Staphylococcus aureus Polyribonucleotide nucleotidyltransferase (SAUSA300_0486)

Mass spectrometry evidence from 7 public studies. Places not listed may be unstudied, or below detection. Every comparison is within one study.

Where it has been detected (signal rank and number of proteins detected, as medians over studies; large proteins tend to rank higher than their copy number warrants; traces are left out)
  cultured cells  no. 240 of 1400 (7 studies, 140 to 570)

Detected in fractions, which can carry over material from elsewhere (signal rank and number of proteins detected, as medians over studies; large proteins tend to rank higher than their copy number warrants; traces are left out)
  cultured cells, culture medium  no. 280 of 1400 (1 study)

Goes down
  cells of Staphylococcus aureus USA300 LAC grown in TSB | 16 h vs 3 h of growth | 1.6× (n=4)
  Staphylococcus aureus JE2 (MRSA) cultures grown on agar | growth on bovine serum vs growth on BHI | 6.4× (n=5)
  Staphylococcus aureus JE2 (MRSA) cultures grown on agar | growth in milk vs growth on BHI | 17× (n=5)